**Lysine lactylation sites in mouse kidney 7 days after severe ischemic acute kidney injury compared with controls**

Bilateral renal ischemia for 35 minutes causes severe acute kidney injury in mice that can progress to chronic kidney disease. Lysine lactylation is a post-translational modification derived from lactate, which accumulates in hypoxic, glycolytic tissue. Whole-kidney protein from control mice and from mice 7 days after injury was digested, and lactyl-lysine peptides were enriched with an antibody and quantified.

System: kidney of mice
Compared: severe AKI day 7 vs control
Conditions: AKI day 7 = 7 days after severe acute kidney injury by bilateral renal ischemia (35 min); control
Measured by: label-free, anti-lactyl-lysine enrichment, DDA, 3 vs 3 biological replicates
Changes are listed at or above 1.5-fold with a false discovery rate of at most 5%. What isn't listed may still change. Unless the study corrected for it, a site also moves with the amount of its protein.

Of 324 lactylation sites tested, none was higher and 9 lower in “AKI day 7” than in “control”.

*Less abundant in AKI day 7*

| gene | residue | accession | protein name | factor | consistent replicates | q |
| --- | --- | --- | --- | --- | --- | --- |
| Gclc | K492 | P97494 | Glutamate--cysteine ligase catalytic subunit | 5.8× | 3/3 | 0.04 |
| Hdac6 | K888 | Q9Z2V5 | Protein deacetylase HDAC6 | 3.5× | 2/2 | 0.04 |
| Pfkp | K687 | Q9WUA3 | ATP-dependent 6-phosphofructokinase, platelet type | 3.2× | 2/2 | 0.005 |
| Hykk | K56 | Q5U5V2 | Hydroxylysine kinase | 3.2× | 2/2 | 0.05 |
| Ehhadh | K355 | Q9DBM2 | Peroxisomal bifunctional enzyme | 2.8× | 2/2 | 0.05 |
| Aldob | K147 | Q91Y97 | Fructose-bisphosphate aldolase B | 2.1× | 3/3 | 0.04 |
| Pfkm | K678 | P47857 | ATP-dependent 6-phosphofructokinase, muscle type | 1.9× | 2/2 | 0.04 |
| Atp5if1 | K64 | O35143 | ATPase inhibitor, mitochondrial | 1.7× | 3/3 | 0.05 |
| Atp1a2 | K658 | Q6PIE5 | Sodium/potassium-transporting ATPase subunit alpha-2 | 1.6× | 3/3 | 0.04 |

Several of the sites with lower lactylation are on metabolic enzymes: the glycolytic enzymes aldolase B and phosphofructokinase, and the peroxisomal fatty-acid oxidation enzyme EHHADH, which is abundant in proximal tubules. Injury damages proximal tubules, so some of the decrease may reflect less of these proteins rather than less modification, because site intensities here are not corrected for protein amount.